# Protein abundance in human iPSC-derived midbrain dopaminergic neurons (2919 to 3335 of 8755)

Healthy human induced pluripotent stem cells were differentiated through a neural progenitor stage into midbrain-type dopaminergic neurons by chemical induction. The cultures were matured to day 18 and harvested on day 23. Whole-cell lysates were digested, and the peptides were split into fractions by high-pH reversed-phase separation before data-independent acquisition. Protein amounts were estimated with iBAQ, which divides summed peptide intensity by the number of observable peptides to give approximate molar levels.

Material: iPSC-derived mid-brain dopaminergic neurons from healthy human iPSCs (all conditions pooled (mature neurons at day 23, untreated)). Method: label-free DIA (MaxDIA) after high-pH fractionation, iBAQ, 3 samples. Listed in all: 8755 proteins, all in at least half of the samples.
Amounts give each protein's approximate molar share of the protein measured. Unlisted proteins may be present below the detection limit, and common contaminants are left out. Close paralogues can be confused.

Rank,Gene,Protein,Amount (ppm)
2919,ACSS2,"Acetyl-coenzyme A synthetase, cytoplasmic",45
2920,ECI2,Enoyl-CoA delta isomerase 2,45
2921,MRPS22,Small ribosomal subunit protein mS22,45
2922,TAPT1,Transmembrane anterior posterior transformation protein 1 homolog,45
2923,HMG20A,High mobility group protein 20A,45
2924,PAK5,Serine/threonine-protein kinase PAK 5,45
2925,NSUN2,RNA cytosine C(5)-methyltransferase NSUN2,45
2926,MAP1A,Microtubule-associated protein 1A,45
2927,AP1S1,Adaptor related protein complex 1 subunit sigma 1,45
2928,LYST,Lysosomal-trafficking regulator,45
2929,GLDC,"Glycine dehydrogenase (decarboxylating), mitochondrial",45
2930,C1QL4,Complement C1q-like protein 4,45
2931,PPP4R3A,Serine/threonine-protein phosphatase 4 regulatory subunit 3A,45
2932,RRAGC,Ras-related GTP-binding protein C,45
2933,MMGT1,ER membrane protein complex subunit 5,45
2934,CUL2,Cullin-2,45
2935,NRXN2,Neurexin-2,45
2936,BEND3,BEN domain-containing protein 3,45
2937,NAB2,NGFI-A-binding protein 2,45
2938,POLR3C,DNA-directed RNA polymerase III subunit RPC3,45
2939,RCAN1,Calcipressin-1,45
2940,ROBO1,Roundabout homolog 1,45
2941,MRPL55,Large ribosomal subunit protein mL55,44
2942,MT-ND4,NADH-ubiquinone oxidoreductase chain 4,44
2943,DNAJC7,DnaJ homolog subfamily C member 7,44
2944,NOL4L,Nucleolar protein 4-like,44
2945,MRAS,Ras-related protein M-Ras,44
2946,ADISSP,Adipose-secreted signaling protein,44
2947,DLGAP2,Disks large-associated protein 2,44
2948,SLC25A46,Mitochondrial outer membrane protein SLC25A46,44
2949,GSPT2,Eukaryotic peptide chain release factor GTP-binding subunit ERF3B,44
2950,KLC4,Kinesin light chain 4,44
2951,NUP88,Nuclear pore complex protein Nup88,44
2952,CD151,CD151 antigen,44
2953,RBM25,RNA-binding protein 25,44
2954,RAB31,Ras-related protein Rab-31,44
2955,ANKRD46,Ankyrin repeat domain-containing protein 46,44
2956,COL6A2,Collagen alpha-2(VI) chain,44
2957,NEIL1,Endonuclease 8-like 1,44
2958,SLC2A1,"Solute carrier family 2, facilitated glucose transporter member 1",44
2959,QKI,KH domain-containing RNA-binding protein QKI,44
2960,BPGM,Bisphosphoglycerate mutase,44
2961,FLII,Protein flightless-1 homolog,44
2962,DHRS7B,Dehydrogenase/reductase SDR family member 7B,44
2963,CAB39L,Calcium-binding protein 39-like,44
2964,ORMDL1,ORM1-like protein 1,44
2965,CPSF2,Cleavage and polyadenylation specificity factor subunit 2,44
2966,IQGAP1,Ras GTPase-activating-like protein IQGAP1,44
2967,RWDD4,RWD domain-containing protein 4,44
2968,PAPSS1,Bifunctional 3'-phosphoadenosine 5'-phosphosulfate synthase 1,44
2969,SH3BP4,SH3 domain-binding protein 4,44
2970,H6PD,GDH/6PGL endoplasmic bifunctional protein,44
2971,PCBP4,Poly(rC)-binding protein 4,44
2972,ALS2,Alsin,44
2973,RAF1,RAF proto-oncogene serine/threonine-protein kinase,44
2974,TMEM223,Transmembrane protein 223,44
2975,PNPT1,"Polyribonucleotide nucleotidyltransferase 1, mitochondrial",44
2976,NCBP2AS2,Protein NCBP2AS2,44
2977,ASL,Argininosuccinate lyase,44
2978,APBA1,Amyloid-beta A4 precursor protein-binding family A member 1,44
2979,GNB5,Guanine nucleotide-binding protein subunit beta-5,44
2980,ATL2,Atlastin-2,44
2981,MRPL53,Large ribosomal subunit protein mL53,44
2982,COPE,Coatomer subunit epsilon,44
2983,GMDS,"GDP-mannose 4,6 dehydratase",44
2984,PTK7,Inactive tyrosine-protein kinase 7,44
2985,AKAP8L,A-kinase anchor protein 8-like,44
2986,LZTS2,Leucine zipper putative tumor suppressor 2,44
2987,TPM1,Tropomyosin 1,44
2988,NUP133,Nuclear pore complex protein Nup133,44
2989,RABL2B/RABL2A,Rab-like protein 2B,44
2990,MTHFD1L,"Monofunctional C1-tetrahydrofolate synthase, mitochondrial",44
2991,SLC46A1,Proton-coupled folate transporter,43
2992,CFDP1,Craniofacial development protein 1,43
2993,MRPS6,Small ribosomal subunit protein bS6m,43
2994,SLC39A14,Metal cation symporter ZIP14,43
2995,COQ3,"Ubiquinone biosynthesis O-methyltransferase, mitochondrial",43
2996,NUP107,Nuclear pore complex protein Nup107,43
2997,GBE1,"1,4-alpha-glucan-branching enzyme",43
2998,SPCS2,Signal peptidase complex subunit 2,43
2999,XRN2,5'-3' exoribonuclease 2,43
3000,GFUS,GDP-L-fucose synthase,43
3001,OLFM1,Noelin,43
3002,RNF141,RING finger protein 141,43
3003,REXO2,"Oligoribonuclease, mitochondrial",43
3004,PPTC7,Protein phosphatase PTC7 homolog,43
3005,GCLC,Glutamate--cysteine ligase catalytic subunit,43
3006,CMIP,C-Maf-inducing protein,43
3007,CNOT2,CCR4-NOT transcription complex subunit 2,43
3008,RPRD1A,Regulation of nuclear pre-mRNA domain-containing protein 1A,43
3009,HLA-B,"HLA class I histocompatibility antigen, B alpha chain",43
3010,PICK1,PRKCA-binding protein,43
3011,EXOSC10,Exosome complex component 10,43
3012,EMC3,ER membrane protein complex subunit 3,43
3013,RRAS2,Ras-related protein R-Ras2,43
3014,AGAP1,"Arf-GAP with GTPase, ANK repeat and PH domain-containing protein 1",43
3015,MICU1,"Calcium uptake protein 1, mitochondrial",43
3016,GPAT4,Glycerol-3-phosphate acyltransferase 4,43
3017,COL7A1,Collagen alpha-1(VII) chain,43
3018,MRPL37,Large ribosomal subunit protein mL37,43
3019,GNL3,Guanine nucleotide-binding protein-like 3,43
3020,CFAP20,Cilia- and flagella-associated protein 20,43
3021,PDS5A,Sister chromatid cohesion protein PDS5 homolog A,43
3022,L3MBTL3,Lethal(3)malignant brain tumor-like protein 3,43
3023,HIC2,Hypermethylated in cancer 2 protein,43
3024,hCG_1999928,Lysosomal thioesterase PPT2,43
3025,UFSP2,Ufm1-specific protease 2,43
3026,GTF2F1,General transcription factor IIF subunit 1,43
3027,TRAPPC11,Trafficking protein particle complex subunit 11,43
3028,DAB2IP,Disabled homolog 2-interacting protein,43
3029,CRACD,Capping protein-inhibiting regulator of actin dynamics,42
3030,GTF2B,Transcription initiation factor IIB,42
3031,HDHD5,Haloacid dehalogenase-like hydrolase domain-containing 5,42
3032,DDX18,ATP-dependent RNA helicase DDX18,42
3033,TAF5L,TAF5-like RNA polymerase II p300/CBP-associated factor-associated factor 65 kDa subunit 5L,42
3034,FUCA2,Plasma alpha-L-fucosidase,42
3035,MRPS15,Small ribosomal subunit protein uS15m,42
3036,PRMT6,Protein arginine N-methyltransferase 6,42
3037,C12orf57,Protein C10,42
3038,COMMD3,COMM domain-containing protein 3,42
3039,SLC39A10,Zinc transporter ZIP10,42
3040,PPM1E,Protein phosphatase 1E,42
3041,DKC1,H/ACA ribonucleoprotein complex subunit DKC1,42
3042,CPLX1,Complexin-1,42
3043,PRKAR1B,cAMP-dependent protein kinase type I-beta regulatory subunit,42
3044,USP24,Ubiquitin carboxyl-terminal hydrolase 24,42
3045,NUBPL,Iron-sulfur cluster transfer protein NUBPL,42
3046,SLC30A1,Proton-coupled zinc antiporter SLC30A1,42
3047,GTPBP3,"5-taurinomethyluridine-[tRNA] synthase subunit GTPB3, mitochondrial",42
3048,TP53BP2,Apoptosis-stimulating of p53 protein 2,42
3049,A0A1B0GUH1,Aminomethyltransferase,42
3050,MACF1,"Microtubule-actin cross-linking factor 1, isoforms 1/2/3/4/5",42
3051,GNL2,Nucleolar GTP-binding protein 2,42
3052,VASP,Vasodilator-stimulated phosphoprotein,42
3053,PALLD,Palladin,42
3054,HIP1R,Huntingtin-interacting protein 1-related protein,42
3055,LHX5,LIM/homeobox protein Lhx5,42
3056,TRMT5,tRNA (guanine(37)-N(1))-methyltransferase,42
3057,IDS,Iduronate 2-sulfatase,42
3058,REEP6,Receptor expression-enhancing protein 6,42
3059,LENG1,Leukocyte receptor cluster member 1,42
3060,ELP1,Elongator complex protein 1,42
3061,CAPN2,Calpain-2 catalytic subunit,42
3062,MRTFA,Myocardin-related transcription factor A,42
3063,QTRT1,Queuine tRNA-ribosyltransferase catalytic subunit 1,42
3064,ZNF638,Zinc finger protein 638,42
3065,RNF2,E3 ubiquitin-protein ligase RING2,42
3066,ABLIM1,Actin-binding LIM protein 1,42
3067,PITPNM1,Membrane-associated phosphatidylinositol transfer protein 1,42
3068,KPNA3,Importin subunit alpha-4,42
3069,HMGN3,High mobility group nucleosome-binding domain-containing protein 3,42
3070,CDKN1B,Cyclin-dependent kinase inhibitor 1B,42
3071,B3GALT6,"Beta-1,3-galactosyltransferase 6",42
3072,PDCD4,Programmed cell death protein 4,42
3073,ARMH3,Armadillo-like helical domain-containing protein 3,42
3074,SIN3A,Paired amphipathic helix protein Sin3a,42
3075,MAOA,Amine oxidase [flavin-containing] A,42
3076,DHX38,Pre-mRNA-splicing factor ATP-dependent RNA helicase PRP16,42
3077,PDCL,Phosducin-like protein,42
3078,VLDLR,Very low-density lipoprotein receptor,42
3079,ARPIN,Arpin,41
3080,COLGALT1,Procollagen galactosyltransferase 1,41
3081,CWF19L1,CWF19-like protein 1,41
3082,FAM110B,Protein FAM110B,41
3083,VPS51,Vacuolar protein sorting-associated protein 51 homolog,41
3084,NT5C,"5'(3')-deoxyribonucleotidase, cytosolic type",41
3085,TBC1D9,TBC1 domain family member 9,41
3086,POLR2C,DNA-directed RNA polymerase II subunit RPB3,41
3087,APPL1,DCC-interacting protein 13-alpha,41
3088,INPP5F,Phosphatidylinositide phosphatase SAC2,41
3089,P4HA1,Prolyl 4-hydroxylase subunit alpha-1,41
3090,HBS1L,HBS1-like protein,41
3091,SOS1,Son of sevenless homolog 1,41
3092,DACT3,Dapper homolog 3,41
3093,SCD5,Stearoyl-CoA desaturase 5,41
3094,PDP1,"[Pyruvate dehydrogenase [acetyl-transferring]]-phosphatase 1, mitochondrial",41
3095,GRB10,Growth factor receptor-bound protein 10,41
3096,COMT,Catechol O-methyltransferase,41
3097,CLPB,Mitochondrial disaggregase,41
3098,ARL4C,ADP-ribosylation factor-like protein 4C,41
3099,CHCHD4,Mitochondrial intermembrane space import and assembly protein 40,41
3100,ARL6,ADP-ribosylation factor-like protein 6,41
3101,CDK16,Cyclin-dependent kinase 16,41
3102,RAB34,Ras-related protein Rab-34,41
3103,PRPF3,U4/U6 small nuclear ribonucleoprotein Prp3,41
3104,SMPD1,Sphingomyelin phosphodiesterase,41
3105,PPP1R18,Phostensin,41
3106,STK39,STE20/SPS1-related proline-alanine-rich protein kinase,41
3107,DNAL1,Dynein axonemal light chain 1,41
3108,VPS50,Syndetin,41
3109,MB21D2,Nucleotidyltransferase MB21D2,41
3110,RNF7,RING-box protein 2,41
3111,CBL,E3 ubiquitin-protein ligase CBL,41
3112,DGUOK,"Deoxyguanosine kinase, mitochondrial",41
3113,APLP2,Amyloid beta precursor like protein 2,41
3114,H1-4,Histone H1.4,41
3115,PTGR2,Prostaglandin reductase 2,41
3116,CDK9,Cyclin-dependent kinase 9,41
3117,HPCAL4,Hippocalcin-like protein 4,41
3118,GOLGA5,Golgin subfamily A member 5,41
3119,MYCBP2,E3 ubiquitin-protein ligase MYCBP2,41
3120,FBXO45,F-box/SPRY domain-containing protein 1,41
3121,MED12,Mediator of RNA polymerase II transcription subunit 12,41
3122,RRP1B,Ribosomal RNA processing protein 1 homolog B,41
3123,GAN,Gigaxonin,41
3124,ARFGAP3,ADP-ribosylation factor GTPase-activating protein 3,41
3125,CLVS1,Clavesin-1,41
3126,SH3BGRL2,SH3 domain-binding glutamic acid-rich-like protein 2,41
3127,TRAF2,TNF receptor-associated factor 2,41
3128,C1orf122,Uncharacterized protein C1orf122,41
3129,ARFGEF1,Brefeldin A-inhibited guanine nucleotide-exchange protein 1,41
3130,NAA20,N-alpha-acetyltransferase 20,41
3131,KLHL9,Kelch-like protein 9,41
3132,NDRG2,Protein NDRG2,41
3133,CYP27C1,Cytochrome P450 27C1,40
3134,COX19,Cytochrome c oxidase assembly protein COX19,40
3135,ARMC10,Armadillo repeat-containing protein 10,40
3136,VWA5A,von Willebrand factor A domain-containing protein 5A,40
3137,ELMO2,Engulfment and cell motility protein 2,40
3138,EZR,Ezrin,40
3139,PCM1,Pericentriolar material 1 protein,40
3140,B3GAT3,Galactosylgalactosylxylosylprotein 3-beta-glucuronosyltransferase 3,40
3141,LRFN4,Leucine-rich repeat and fibronectin type-III domain-containing protein 4,40
3142,BCL2L13,Bcl-2-like protein 13,40
3143,RALGPS2,Ras-specific guanine nucleotide-releasing factor RalGPS2,40
3144,MRPS27,Small ribosomal subunit protein mS27,40
3145,RAB20,Ras-related protein Rab-20,40
3146,MMTAG2,Multiple myeloma tumor-associated protein 2,40
3147,SAP30BP,SAP30-binding protein,40
3148,TSPAN14,Tetraspanin-14,40
3149,GLCCI1,Glucocorticoid-induced transcript 1 protein,40
3150,NTPCR,Cancer-related nucleoside-triphosphatase,40
3151,CHMP2B,Charged multivesicular body protein 2b,40
3152,SETD3,Actin-histidine N-methyltransferase,40
3153,RBKS,Ribokinase,40
3154,RSU1,Ras suppressor protein 1,40
3155,PIP5K1C,Phosphatidylinositol 4-phosphate 5-kinase type-1 gamma,40
3156,IGSF3,Immunoglobulin superfamily member 3,40
3157,DOCK11,Dedicator of cytokinesis protein 11,40
3158,GFOD1,Glucose-fructose oxidoreductase domain-containing protein 1,40
3159,GOLM2,Protein GOLM2,40
3160,TWF2,Twinfilin-2,40
3161,NSUN6,tRNA (cytosine(72)-C(5))-methyltransferase NSUN6,40
3162,CAMSAP1,Calmodulin-regulated spectrin-associated protein 1,40
3163,MRPL19,Large ribosomal subunit protein bL19m,40
3164,MKRN2,E3 ubiquitin-protein ligase makorin-2,40
3165,GLMN,Glomulin,40
3166,SMG8,Nonsense-mediated mRNA decay factor SMG8,40
3167,TBL2,Transducin beta-like protein 2,40
3168,JMJD6,Bifunctional arginine demethylase and lysyl-hydroxylase JMJD6,40
3169,UBE2L3,Ubiquitin-conjugating enzyme E2 L3,40
3170,MSH6,DNA mismatch repair protein Msh6,40
3171,CRBN,Protein cereblon,40
3172,BIRC2,Baculoviral IAP repeat-containing protein 2,40
3173,SURF1,Surfeit locus protein 1,40
3174,TMEM63B,Mechanosensitive cation channel TMEM63B,40
3175,MMP14,Matrix metalloproteinase-14,40
3176,SYNRG,Synergin gamma,40
3177,RALGAPA1,Ral GTPase-activating protein subunit alpha-1,40
3178,UVRAG,UV radiation resistance-associated gene protein,40
3179,ABCF3,ATP-binding cassette sub-family F member 3,40
3180,PYCR2,Pyrroline-5-carboxylate reductase 2,40
3181,CNTNAP1,Contactin-associated protein 1,40
3182,SBF1,Myotubularin-related protein 5,40
3183,RCOR2,REST corepressor 2,39
3184,DOLPP1,Dolichyldiphosphatase 1,39
3185,SREK1,Splicing regulatory glutamine/lysine-rich protein 1,39
3186,NOP16,Nucleolar protein 16,39
3187,BCCIP,BRCA2 and CDKN1A-interacting protein,39
3188,ARSB,Arylsulfatase B,39
3189,SRGAP2,SLIT-ROBO Rho GTPase-activating protein 2,39
3190,DSTYK,Dual serine/threonine and tyrosine protein kinase,39
3191,ACSF3,"Malonate--CoA ligase ACSF3, mitochondrial",39
3192,SEC24B,Protein transport protein Sec24B,39
3193,TTC28,Tetratricopeptide repeat protein 28,39
3194,GRIA2,Glutamate receptor 2,39
3195,MYD88,Myeloid differentiation primary response protein MyD88,39
3196,FOXK1,Forkhead box protein K1,39
3197,CAMSAP3,Calmodulin-regulated spectrin-associated protein 3,39
3198,STAU2,Double-stranded RNA-binding protein Staufen homolog 2,39
3199,CLPX,"ATP-dependent clpX-like chaperone, mitochondrial",39
3200,CTSA,Lysosomal protective protein,39
3201,DPP7,Dipeptidyl peptidase 2,39
3202,CNTNAP2,Contactin-associated protein-like 2,39
3203,CEP19,Centrosomal protein of 19 kDa,39
3204,ERCC1,DNA excision repair protein ERCC-1,39
3205,FADS2,Acyl-CoA 6-desaturase,39
3206,TGFBRAP1,Transforming growth factor-beta receptor-associated protein 1,39
3207,PPP1R10,Serine/threonine-protein phosphatase 1 regulatory subunit 10,39
3208,ABCB5,ATP-binding cassette sub-family B member 5,39
3209,PRKAA2,5'-AMP-activated protein kinase catalytic subunit alpha-2,39
3210,RAB4B,Ras-related protein Rab-4B,39
3211,ARB2A,Cotranscriptional regulator ARB2A,39
3212,EMC8,ER membrane protein complex subunit 8,39
3213,GCH1,GTP cyclohydrolase 1,39
3214,TNFRSF10B,Tumor necrosis factor receptor superfamily member 10B,39
3215,WTAP,Pre-mRNA-splicing regulator WTAP,39
3216,FNTA,Protein farnesyltransferase/geranylgeranyltransferase type-1 subunit alpha,39
3217,GAR1,H/ACA ribonucleoprotein complex subunit 1,39
3218,CTNNBL1,Beta-catenin-like protein 1,39
3219,SAP30,Histone deacetylase complex subunit SAP30,39
3220,USP3,Ubiquitin carboxyl-terminal hydrolase 3,39
3221,LZTR1,Leucine-zipper-like transcriptional regulator 1,39
3222,HTRA1,Serine protease HTRA1,39
3223,CPNE2,Copine-2,39
3224,PIK3CA,"Phosphatidylinositol 4,5-bisphosphate 3-kinase catalytic subunit alpha isoform",39
3225,SUPV3L1,"ATP-dependent RNA helicase SUPV3L1, mitochondrial",39
3226,CLPP,"ATP-dependent Clp protease proteolytic subunit, mitochondrial",39
3227,NBEA,Neurobeachin,39
3228,LMBRD2,G-protein coupled receptor-associated protein LMBRD2,39
3229,AQP11,Aquaporin-11,39
3230,DYNC1I1,Cytoplasmic dynein 1 intermediate chain 1,39
3231,CACNB1,Voltage-dependent L-type calcium channel subunit beta-1,39
3232,SCYL2,SCY1-like protein 2,39
3233,COMMD3-BMI1,Polycomb complex protein BMI-1,39
3234,IGLON5,IgLON family member 5,39
3235,NAA35,"N-alpha-acetyltransferase 35, NatC auxiliary subunit",38
3236,TKFC,Triokinase/FMN cyclase,38
3237,EXOSC9,Exosome complex component RRP45,38
3238,PPP2R2A,Serine/threonine-protein phosphatase 2A 55 kDa regulatory subunit B alpha isoform,38
3239,MRPS10,Small ribosomal subunit protein uS10m,38
3240,CAMLG,Guided entry of tail-anchored proteins factor CAMLG,38
3241,FNDC3A,Fibronectin type-III domain-containing protein 3A,38
3242,GIPC1,PDZ domain-containing protein GIPC1,38
3243,CANT1,Soluble calcium-activated nucleotidase 1,38
3244,SEC23B,Protein transport protein Sec23B,38
3245,APOOL,MICOS complex subunit MIC27,38
3246,CDS2,Phosphatidate cytidylyltransferase 2,38
3247,SENP3,Sentrin-specific protease 3,38
3248,MAGI1,"Membrane-associated guanylate kinase, WW and PDZ domain-containing protein 1",38
3249,ILK,Scaffold protein ILK,38
3250,GOLGA3,Golgin subfamily A member 3,38
3251,LUC7L,Putative RNA-binding protein Luc7-like 1,38
3252,SCARB1,Scavenger receptor class B member 1,38
3253,RAI14,Ankycorbin,38
3254,NUP50,Nuclear pore complex protein Nup50,38
3255,PPP2R2D,Serine/threonine-protein phosphatase 2A 55 kDa regulatory subunit B delta isoform,38
3256,PRRC2C,Protein PRRC2C,38
3257,HMGA2,High mobility group protein HMGI-C,38
3258,BCKDHB,"2-oxoisovalerate dehydrogenase subunit beta, mitochondrial",38
3259,PBXIP1,Pre-B-cell leukemia transcription factor-interacting protein 1,38
3260,FAM107B,Protein FAM107B,38
3261,SLC25A15,Mitochondrial ornithine transporter 1,38
3262,RBM10,RNA-binding protein 10,38
3263,CAMK1D,Calcium/calmodulin-dependent protein kinase type 1D,38
3264,CYFIP1,Cytoplasmic FMR1-interacting protein 1,38
3265,GOPC,Golgi-associated PDZ and coiled-coil motif-containing protein,38
3266,RABGGTB,Geranylgeranyl transferase type-2 subunit beta,38
3267,GON7,EKC/KEOPS complex subunit GON7,38
3268,CC2D1A,Coiled-coil and C2 domain-containing protein 1A,38
3269,XPO5,Exportin-5,38
3270,TWF1,Twinfilin-1,38
3271,IRF2BPL,Probable E3 ubiquitin-protein ligase IRF2BPL,38
3272,MAGED4,Melanoma-associated antigen D4,38
3273,FBXO3,F-box only protein 3,38
3274,PACS2,Phosphofurin acidic cluster sorting protein 2,38
3275,MACIR,Macrophage immunometabolism regulator,38
3276,YTHDC1,YTH domain-containing protein 1,38
3277,SYT11,Synaptotagmin-11,38
3278,IGBP1,Immunoglobulin-binding protein 1,38
3279,WAC,WW domain-containing adapter protein with coiled-coil,38
3280,NOLC1,Nucleolar and coiled-body phosphoprotein 1,38
3281,ELP2,Elongator complex protein 2,38
3282,CROCC,Rootletin,38
3283,BOD1,Biorientation of chromosomes in cell division protein 1,38
3284,RCOR3,REST corepressor 3,38
3285,EIF1AD,Probable RNA-binding protein EIF1AD,38
3286,ABCF1,ATP-binding cassette sub-family F member 1,38
3287,RPP38,Ribonuclease P protein subunit p38,38
3288,EPB41L5,Band 4.1-like protein 5,38
3289,SLC1A5,Neutral amino acid transporter B(0),37
3290,TCF25,Ribosome quality control complex subunit TCF25,37
3291,VPS39,Vam6/Vps39-like protein,37
3292,HID1,Protein HID1,37
3293,SELENOS,Selenoprotein S,37
3294,MED30,Mediator of RNA polymerase II transcription subunit 30,37
3295,LRP1,Prolow-density lipoprotein receptor-related protein 1,37
3296,RAB12,Ras-related protein Rab-12,37
3297,SPG21,Maspardin,37
3298,ALKBH4,Alpha-ketoglutarate-dependent dioxygenase alkB homolog 4,37
3299,FAM171A2,Protein FAM171A2,37
3300,SHMT1,"Serine hydroxymethyltransferase, cytosolic",37
3301,VPS8,Vacuolar protein sorting-associated protein 8 homolog,37
3302,BABAM2,BRISC and BRCA1-A complex member 2,37
3303,GPS2,G protein pathway suppressor 2,37
3304,RUNDC3B,RUN domain-containing protein 3B,37
3305,SLC35A4,SLC35A4 upstream open reading frame protein,37
3306,KIF1A,Kinesin-like protein KIF1A,37
3307,KDELR1,ER lumen protein-retaining receptor 1,37
3308,TMEM41A,Transmembrane protein 41A,37
3309,ACTN1,Alpha-actinin-1,37
3310,UBE2G2,Ubiquitin-conjugating enzyme E2 G2,37
3311,HLCS,Biotin--protein ligase,37
3312,PTPRF,Receptor-type tyrosine-protein phosphatase F,37
3313,RWDD1,RWD domain-containing protein 1,37
3314,PLRG1,Pleiotropic regulator 1,37
3315,CAMK4,Calcium/calmodulin-dependent protein kinase type IV,37
3316,ADD3,Gamma-adducin,37
3317,PTPRS,Receptor-type tyrosine-protein phosphatase S,37
3318,SERPINB1,Leukocyte elastase inhibitor,37
3319,PPP6R1,Serine/threonine-protein phosphatase 6 regulatory subunit 1,37
3320,RABGEF1,Rab5 GDP/GTP exchange factor,37
3321,KIF3B,Kinesin-like protein KIF3B,37
3322,CACNA2D2,Voltage-dependent calcium channel subunit alpha-2/delta-2,37
3323,ME1,NADP-dependent malic enzyme,37
3324,SMN1,Survival motor neuron protein,37
3325,TRAPPC9,Trafficking protein particle complex subunit 9,37
3326,KDSR,3-ketodihydrosphingosine reductase,37
3327,SLC9A6,Sodium/hydrogen exchanger 6,37
3328,ISCA2,"Iron-sulfur cluster assembly 2 homolog, mitochondrial",37
3329,ZNF618,Zinc finger protein 618,37
3330,DCP1A,mRNA-decapping enzyme 1A,37
3331,UNC13B,Protein unc-13 homolog B,37
3332,POLDIP2,Polymerase delta-interacting protein 2,37
3333,ARHGEF18,Rho guanine nucleotide exchange factor 18,37
3334,LIMK1,LIM domain kinase 1,37
3335,WASHC5,WASH complex subunit 5,37